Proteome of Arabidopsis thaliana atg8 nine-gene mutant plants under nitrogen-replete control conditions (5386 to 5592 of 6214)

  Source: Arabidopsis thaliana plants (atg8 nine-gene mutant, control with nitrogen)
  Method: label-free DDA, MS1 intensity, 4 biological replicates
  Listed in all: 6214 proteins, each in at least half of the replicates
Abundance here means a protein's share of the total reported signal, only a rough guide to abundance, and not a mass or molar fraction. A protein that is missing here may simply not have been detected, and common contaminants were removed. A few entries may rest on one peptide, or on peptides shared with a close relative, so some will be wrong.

| gene name | protein name | share (ppm) | found in |
| --- | --- | --- | --- |
| CPN60A2 | Chaperonin 60 subunit alpha 2, chloroplastic | 0.91 | 4/4 |
| NOP5-1 | Probable nucleolar protein 5-1 | 0.91 | 4/4 |
| At1g15400 | Uncharacterized protein At1g15400 | 0.91 | 4/4 |
| ACBP2 | Acyl-CoA-binding domain-containing protein 2 | 0.91 | 3/4 |
| HPR3 | Glyoxylate/hydroxypyruvate reductase HPR3 | 0.91 | 4/4 |
| TIC62 | Protein TIC 62, chloroplastic | 0.91 | 4/4 |
| At3g04490 | Exportin-4 | 0.91 | 4/4 |
| PME5 | Pectinesterase 5 | 0.9 | 4/4 |
| DIM1A | Ribosomal RNA small subunit methyltransferase | 0.9 | 3/4 |
| At1g49750 | At1g49750 | 0.9 | 4/4 |
| At5g64500 | Probable sphingolipid transporter spinster homolog 2 | 0.9 | 4/4 |
| At3g18050 | (thale cress) hypothetical protein | 0.9 | 4/4 |
| At3g24080 | KRR1 family protein | 0.9 | 4/4 |
| PS1 | FHA domain-containing protein PS1 | 0.89 | 4/4 |
| AT5G59920.1 | UV-B LIGHT INSENSITIVE 3 | 0.89 | 3/4 |
| At4g28400 | Probable protein phosphatase 2C 58 | 0.89 | 4/4 |
| At1g28580 | GDSL esterase/lipase At1g28580 | 0.89 | 4/4 |
| At1g71750 | Hypoxanthine-guanine phosphoribosyltransferase | 0.89 | 4/4 |
| At4g35905 | Protein preY, mitochondrial | 0.88 | 4/4 |
| At1g18850 | LANT-SPECIFIC COMPONENT OF THE PRE- rRNA PROCESSING COMPLEX2 | 0.88 | 4/4 |
| At1g03120 | Late embryogenesis abundant protein 3 | 0.88 | 4/4 |
| BGAL2 | Beta-galactosidase 2 | 0.88 | 4/4 |
| At1g75760 | ER lumen protein retaining receptor family protein | 0.88 | 4/4 |
| GSH3 | Probable glutamate dehydrogenase 3 | 0.88 | 4/4 |
| PDIL1-5 | Protein disulfide isomerase-like 1-5 | 0.88 | 4/4 |
| At2g30720 | Uncharacterized protein At2g30720 | 0.88 | 4/4 |
| RGP3 | UDP-arabinopyranose mutase 3 | 0.88 | 4/4 |
| At5g27395 | Large ribosomal subunit protein mL45 | 0.88 | 3/4 |
| DEGP8 | Protease Do-like 8, chloroplastic | 0.87 | 4/4 |
| At5g59730 | exocyst subunit exo70 family protein H7 | 0.87 | 4/4 |
| NRPB7 | DNA-directed RNA polymerase II subunit 7 | 0.87 | 4/4 |
| At1g71350 | At1g71350 | 0.87 | 4/4 |
| MCM5 | DNA replication licensing factor MCM5 | 0.87 | 4/4 |
| CEP3 | KDEL-tailed cysteine endopeptidase CEP3 | 0.87 | 4/4 |
| PTI12 | PTI1-like tyrosine-protein kinase 2 | 0.87 | 4/4 |
| NUP62 | Nuclear pore complex protein NUP62 | 0.87 | 4/4 |
| At4g26130 | AT4g26130/F20B18_240 | 0.87 | 4/4 |
| RICE2 | Protein RISC-INTERACTING CLEARING 3'-5' EXORIBONUCLEASE 2 | 0.87 | 4/4 |
| SYD | Chromatin structure-remodeling complex protein SYD | 0.86 | 4/4 |
| COX1 | Cytochrome c oxidase subunit 1 | 0.86 | 4/4 |
| PPH1 | Protein phosphatase 2C 57 | 0.86 | 2/4 |
| At4g32790 | Exostosin GT47 domain-containing protein | 0.86 | 4/4 |
| At3g15680 | At3g15680 | 0.86 | 4/4 |
| IQD28 | Protein IQ-DOMAIN 28 | 0.86 | 4/4 |
| ADK | Adenylate kinase 1, chloroplastic | 0.86 | 4/4 |
| DEG15 | Glyoxysomal processing protease, glyoxysomal | 0.85 | 4/4 |
| At5g05670 | Signal recognition particle receptor subunit beta | 0.85 | 4/4 |
| ADF8 | Actin-depolymerizing factor 8 | 0.85 | 4/4 |
| MORF1 | Multiple organellar RNA editing factor 1, mitochondrial | 0.85 | 4/4 |
| ABC1 | Protein ABC transporter 1, mitochondrial | 0.85 | 4/4 |
| PEX11B | Peroxisomal membrane protein 11B | 0.85 | 4/4 |
| MCTP6 | Multiple C2 domain and transmembrane region protein 6 | 0.85 | 4/4 |
| At5g59530 | 1-aminocyclopropane-1-carboxylate oxidase homolog 11 | 0.85 | 4/4 |
| CAR8 | Protein C2-DOMAIN ABA-RELATED 8 | 0.85 | 4/4 |
| At4g03020 | Transducin family protein | 0.84 | 4/4 |
| ZW10 | Centromere/kinetochore protein zw10 homolog | 0.84 | 3/4 |
| GMT1 | Glycosylinositol phosphorylceramide mannosyl transferase 1 | 0.84 | 4/4 |
| TOL5 | TOM1-like protein 5 | 0.83 | 4/4 |
| ABCB11 | ABC transporter B family member 11 | 0.83 | 4/4 |
| At1g49245 | At1g49245 | 0.83 | 4/4 |
| IQD29 | Protein IQ-DOMAIN 29 | 0.82 | 3/4 |
| CCD8 | Carotenoid cleavage dioxygenase 8, chloroplastic | 0.82 | 4/4 |
| At5g04440 | (thale cress) hypothetical protein | 0.82 | 4/4 |
| ICR3 | Interactor of constitutive active ROPs 3 | 0.82 | 4/4 |
| At1g04830 | Ypt/Rab-GAP domain of gyp1p superfamily protein | 0.82 | 3/4 |
| At3g22142 | Bifunctional inhibitor/lipid-transfer protein/seed storage 2S albumin superfamily protein | 0.82 | 4/4 |
| At4g35140 | Transducin/WD40 repeat-like superfamily protein | 0.81 | 2/4 |
| VTE6 | Protein VTE6, chloroplastic | 0.81 | 4/4 |
| At3g62560 | small monomeric GTPase | 0.81 | 4/4 |
| At3g07320 | glucan endo-1,3-beta-D-glucosidase | 0.81 | 4/4 |
| RFC5 | Replication factor C subunit 5 | 0.8 | 4/4 |
| PTST | Protein PTST homolog 3, chloroplastic | 0.8 | 4/4 |
| RECG1 | ATP-dependent DNA helicase homolog RECG1, chloroplastic/mitochondrial | 0.8 | 4/4 |
| AHA11 | ATPase 11, plasma membrane-type | 0.8 | 4/4 |
| PRMT16 | Protein arginine N-methyltransferase 1.6 | 0.8 | 3/4 |
| At1g20370 | F14O10.3 protein | 0.79 | 4/4 |
| XXT5 | Probable xyloglucan 6-xylosyltransferase 5 | 0.79 | 3/4 |
| At5g23110 | Uncharacterized protein At5g23110 | 0.79 | 4/4 |
| GLO3 | Peroxisomal (S)-2-hydroxyacid oxidase GLO3 | 0.79 | 4/4 |
| At1g07645 | desiccation-induced 1VOC superfamily protein | 0.79 | 4/4 |
| CLAMT | Carlactonoate CLA methyltransferase | 0.78 | 3/4 |
| RPS17A | Small ribosomal subunit protein eS17z | 0.78 | 4/4 |
| CID2 | Polyadenylate-binding protein-interacting protein 2 | 0.78 | 2/4 |
| KIN14N | Kinesin-like protein KIN-14N | 0.78 | 4/4 |
| AHK2 | Histidine kinase 2 | 0.78 | 2/4 |
| At1g56140 | Probable LRR receptor-like serine/threonine-protein kinase At1g56140 | 0.78 | 3/4 |
| TRB1 | Telomere repeat-binding factor 1 | 0.77 | 4/4 |
| AT2G42450.1 |  | 0.77 | 4/4 |
| At3g18270 | cytochrome P450, family 77, subfamily A, polypeptide 5 pseudogene | 0.77 | 4/4 |
| DSS1(I) | Protein DELETION OF SUV3 SUPPRESSOR 1(I) | 0.77 | 3/4 |
| At5g17190 | Endoplasmic reticulum transmembrane protein | 0.77 | 4/4 |
| EXO84C | Exocyst complex component EXO84C | 0.77 | 4/4 |
| At3g19430 | Late embryogenesis abundant protein-related / LEA protein-like protein | 0.77 | 4/4 |
| SAE1A | SUMO-activating enzyme subunit 1A | 0.76 | 4/4 |
| RBOHD | Respiratory burst oxidase homolog protein D | 0.76 | 3/4 |
| At1g15870 | Mitochondrial glycoprotein family protein | 0.76 | 4/4 |
| TIC | Protein TIME FOR COFFEE | 0.76 | 4/4 |
| At1g49390 | (thale cress) hypothetical protein | 0.75 | 3/4 |
| TOM1 | Tobamovirus multiplication protein 1 | 0.75 | 4/4 |
| At3g05500 | REF/SRPP-like protein At3g05500 | 0.75 | 3/4 |
| SIK1 | Serine/threonine-protein kinase 1 | 0.75 | 4/4 |
| CLPB4 | Chaperone protein ClpB4, mitochondrial | 0.75 | 4/4 |
| TTM2 | Inorganic pyrophosphatase TTM2 | 0.75 | 4/4 |
| At2g30530 | (thale cress) hypothetical protein | 0.75 | 4/4 |
| LCY1 | Lycopene beta cyclase, chloroplastic | 0.75 | 4/4 |
| At2g03640 | Nuclear transport factor 2 (NTF2) family protein with RNA binding (RRM-RBD-RNP motifs) domain | 0.74 | 4/4 |
| PEX1 | Peroxisomal ATPase PEX1 | 0.74 | 4/4 |
| CYTC-2 | Cytochrome c-2 | 0.74 | 4/4 |
| LYM3 | LysM domain-containing GPI-anchored protein 3 | 0.74 | 4/4 |
| PNSB2 | Photosynthetic NDH subunit of subcomplex B 2, chloroplastic | 0.74 | 4/4 |
| RDL5 | Probable cysteine protease RDL5 | 0.74 | 4/4 |
| CaMKMT | Calmodulin-lysine N-methyltransferase | 0.74 | 3/4 |
| At1g26660 | Prefoldin chaperone subunit family protein | 0.73 | 4/4 |
| AT5G51150.1 |  | 0.73 | 4/4 |
| ABCF5 | ABC transporter F family member 5 | 0.73 | 4/4 |
| BZIP30 | bZIP transcription factor 30 | 0.73 | 4/4 |
| AHP1 | Histidine-containing phosphotransfer protein 1 | 0.73 | 4/4 |
| At4g16580 | Probable protein phosphatase 2C 55 | 0.73 | 4/4 |
| At3g58450 | Universal Stress Protein, Germination-Related Universal Stress Protein | 0.73 | 4/4 |
| At3g26440 | AT3G26440 protein | 0.73 | 4/4 |
| At4g31520 | Protein SDA1 | 0.73 | 4/4 |
| ATG11 | Autophagy-related protein 11 | 0.72 | 4/4 |
| At5g16890 | Exostosin family protein | 0.72 | 3/4 |
| At1g06690 | Uncharacterized oxidoreductase At1g06690, chloroplastic | 0.72 | 4/4 |
| At5g67490 | Succinate dehydrogenase assembly factor 4 | 0.72 | 4/4 |
| PHT4;4 | Ascorbate transporter, chloroplastic | 0.72 | 3/4 |
| GTE4 | Transcription factor GTE4 | 0.72 | 4/4 |
| At2g39420 | Putative phospholipase | 0.72 | 4/4 |
| PHF1 | SEC12-like protein 1 | 0.71 | 4/4 |
| VSP2 | Vegetative storage protein 2 | 0.71 | 4/4 |
| CML35 | Probable calcium-binding protein CML35 | 0.7 | 4/4 |
| SMU1 | Suppressor of mec-8 and unc-52 protein homolog 1 | 0.7 | 4/4 |
| TIR1 | Protein TRANSPORT INHIBITOR RESPONSE 1 | 0.7 | 4/4 |
| At5g51130 | Probable RNA methyltransferase At5g51130 | 0.7 | 4/4 |
| At5g40190 | RNA ligase/cyclic nucleotide phosphodiesterase family protein | 0.7 | 4/4 |
| At3g09925 | Pollen Ole e 1 allergen and extensin family protein | 0.7 | 4/4 |
| At3g62450 | (thale cress) hypothetical protein | 0.69 | 4/4 |
| At3g59080 | Eukaryotic aspartyl protease family protein | 0.69 | 3/4 |
| EIN2 | Ethylene-insensitive protein 2 | 0.69 | 4/4 |
| RRP6L2 | Protein RRP6-like 2 | 0.68 | 2/4 |
| NEDD1 | Protein NEDD1 | 0.68 | 4/4 |
| UBP1A | Oligouridylate-binding protein 1A | 0.68 | 3/4 |
| LRX5 | Leucine-rich repeat extensin-like protein 5 | 0.68 | 3/4 |
| GCP1 | Probable tRNA N6-adenosine threonylcarbamoyltransferase, mitochondrial | 0.68 | 4/4 |
| MSRA1 | Peptide methionine sulfoxide reductase A1 | 0.68 | 2/4 |
| PDCB4 | PLASMODESMATA CALLOSE-BINDING PROTEIN 4 | 0.68 | 4/4 |
| APUM6 | Pumilio homolog 6, chloroplastic | 0.68 | 4/4 |
| At3g25400 | dCTP pyrophosphatase 1 | 0.68 | 4/4 |
| XCT | Protein XAP5 CIRCADIAN TIMEKEEPER | 0.68 | 4/4 |
| OSCA1.8 | Hyperosmolality-gated Ca2+ permeable channel 1.8 | 0.68 | 4/4 |
| AIR9 | 187-kDa microtubule-associated protein AIR9 | 0.68 | 4/4 |
| MED23 | Mediator of RNA polymerase II transcription subunit 23 | 0.68 | 4/4 |
| At3g08890 | DUF538 family protein | 0.67 | 4/4 |
| At5g11250 | Disease resistance protein | 0.67 | 4/4 |
| SAC5 | Phosphoinositide phosphatase SAC5 | 0.67 | 2/4 |
| ATG18H | Autophagy-related protein 18h | 0.67 | 4/4 |
| ARC5 | Dynamin-like protein ARC5 | 0.66 | 4/4 |
| SAG101 | Senescence-associated carboxylesterase 101 | 0.66 | 4/4 |
| At1g70190 | F20P5.9 protein | 0.66 | 3/4 |
| FLA11 | Fasciclin-like arabinogalactan protein 11 | 0.66 | 4/4 |
| At3g03040 | F-box protein At3g03040 | 0.66 | 4/4 |
| At4g17650 | (thale cress) hypothetical protein | 0.66 | 4/4 |
| At2g17845 | NAD(P)-binding Rossmann-fold superfamily protein | 0.66 | 3/4 |
| MDN1 | Midasin | 0.65 | 4/4 |
| AT3G54150.1 | EXINE FORMATION DEFECTIVE | 0.65 | 2/4 |
| LQY1 | Protein disulfide-isomerase LQY1, chloroplastic | 0.65 | 4/4 |
| FAO4B | Long-chain-alcohol oxidase FAO4B | 0.65 | 4/4 |
| MYOB1 | Myosin-binding protein 1 | 0.65 | 4/4 |
| At5g01670 | At5g01670 | 0.65 | 4/4 |
| At1g15470 | XPO1-Interacting WD40 protein 1 | 0.65 | 4/4 |
| ATG2 | Autophagy-related protein 2 | 0.65 | 4/4 |
| AMSH1 | AMSH-like ubiquitin thioesterase 1 | 0.64 | 4/4 |
| At2g24290 | Expressed protein | 0.64 | 4/4 |
| DGR1 | Protein DUF642 L-GALACTONO-1,4-LACTONE-RESPONSIVE GENE 1 | 0.64 | 4/4 |
| At5g44450 | Alpha N-terminal protein methyltransferase 1 | 0.64 | 4/4 |
| At1g64840 | F-box/kelch-repeat protein At1g64840 | 0.64 | 3/4 |
| ABCG34 | ABC transporter G family member 34 | 0.64 | 4/4 |
| CSU1 | E3 ubiquitin-protein ligase CSU1 | 0.64 | 4/4 |
| PCMP-H81 | Pentatricopeptide repeat-containing protein At3g57430, chloroplastic | 0.64 | 4/4 |
| P4H7 | Probable prolyl 4-hydroxylase 7 | 0.64 | 4/4 |
| RH7 | DEAD-box ATP-dependent RNA helicase 7 | 0.63 | 4/4 |
| TGA2 | Transcription factor TGA2 | 0.63 | 4/4 |
| At5g09880 | Splicing factor-like protein | 0.63 | 4/4 |
| AT1G70880.1 |  | 0.63 | 4/4 |
| SAG12 | Senescence-specific cysteine protease SAG12 | 0.63 | 4/4 |
| ATG18G | Autophagy-related protein 18g | 0.62 | 4/4 |
| At5g35560 | UDENN domain-containing protein | 0.62 | 4/4 |
| AVT6A | Amino acid transporter AVT6A | 0.62 | 3/4 |
| BOP1 | Ribosome biogenesis protein BOP1 homolog | 0.62 | 4/4 |
| At2g11000 | MAK10 homologue | 0.62 | 4/4 |
| PYG7 | Tetratricopeptide repeat domain-containing protein PYG7, chloroplastic | 0.62 | 4/4 |
| At5g08400 | Uncharacterized protein | 0.62 | 4/4 |
| GSTU14 | Glutathione S-transferase U14 | 0.62 | 2/4 |
| At1g08220 | AT1G08220-like protein | 0.62 | 4/4 |
| HAL3A | Phosphopantothenoylcysteine decarboxylase | 0.61 | 4/4 |
| At3g17930 | Defective Accumulation of Cytochrome b6/f complex | 0.61 | 3/4 |
| At1g36050 | Uncharacterized protein At1g36050 | 0.61 | 4/4 |
| At3g32904 | Myb/SANT-like DNA-binding domain protein | 0.6 | 4/4 |
| APG | GDSL esterase/lipase APG | 0.6 | 4/4 |
| At1g73620 | Pathogenesis-related thaumatin superfamily protein | 0.6 | 3/4 |
| At1g17330 | cyclic nucleotidedependent phosphodiesterase 1 | 0.6 | 4/4 |
| At2g40745 | Uncharacterized protein At2g40745/T7D17.20 | 0.6 | 4/4 |
| CRR21 | Pentatricopeptide repeat-containing protein At5g55740, chloroplastic | 0.6 | 4/4 |
| RECA | DNA repair protein recA homolog 1, chloroplastic | 0.6 | 4/4 |
| At3g47630 | Phosphatidate cytidylyltransferase, mitochondrial | 0.59 | 4/4 |
| TSO2 | Ribonucleoside-diphosphate reductase small chain C | 0.59 | 4/4 |
| EER5 | Enhanced ethylene response protein 5 | 0.59 | 3/4 |